## Hordeum vulgare A0A287N3F9 Coatomer subunit alpha

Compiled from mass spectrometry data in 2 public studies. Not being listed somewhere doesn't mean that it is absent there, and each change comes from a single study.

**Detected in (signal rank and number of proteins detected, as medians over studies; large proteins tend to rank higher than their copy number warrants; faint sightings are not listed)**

- root tip [#750 of 3900 (1 study)]
- root [#960 of 1900 (1 study)]

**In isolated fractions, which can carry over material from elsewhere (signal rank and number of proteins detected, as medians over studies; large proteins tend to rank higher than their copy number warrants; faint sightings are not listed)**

- root tip, chromosome-depleted fraction [#500 of 4200 (1 study)]
- root tip, chromosomes [#460 of 3400 (1 study)]